Felis catus JPT2, Small ribosomal subunit protein eS19

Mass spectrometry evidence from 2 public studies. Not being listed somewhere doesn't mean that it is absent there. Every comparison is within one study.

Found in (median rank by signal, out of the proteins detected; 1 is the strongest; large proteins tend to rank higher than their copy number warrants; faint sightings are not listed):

* oocytes [no. 800 of 3200 (1 study)]
* renal medulla [no. 820 of 2400 (1 study)]
* renal cortex [no. 870 of 2600 (1 study)]